Hemoglobin subunit epsilon (HBE1), Sus scrofa

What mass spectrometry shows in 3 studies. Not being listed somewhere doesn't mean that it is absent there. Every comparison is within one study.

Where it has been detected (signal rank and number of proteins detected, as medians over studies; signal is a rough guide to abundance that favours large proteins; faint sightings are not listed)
- cerebrospinal fluid — rank 280 of 740 (1 study)
- lung — rank 1800 of 4600 (1 study)
- cerebral cortex — rank 2200 of 4600 (1 study)

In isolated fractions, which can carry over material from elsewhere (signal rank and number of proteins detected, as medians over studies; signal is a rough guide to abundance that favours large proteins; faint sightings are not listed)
- kidney, cytosol — rank 130 of 1600 (1 study)